KIF12, Alpha-1-microglobulin, Oryctolagus cuniculus

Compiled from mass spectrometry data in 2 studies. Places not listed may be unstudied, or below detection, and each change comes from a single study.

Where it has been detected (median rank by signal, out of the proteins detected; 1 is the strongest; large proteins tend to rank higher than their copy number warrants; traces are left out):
• heart left ventricle  #1400 of 4300 (1 study)

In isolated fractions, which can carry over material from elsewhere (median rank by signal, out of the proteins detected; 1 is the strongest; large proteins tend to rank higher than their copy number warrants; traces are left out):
• blood serum, depleted of abundant proteins  #39 of 310 (1 study)
• blood serum, depleted of abundant proteins (Oryctolagus cuniculus with Schistosoma japonicum)  #39 of 280 (1 study)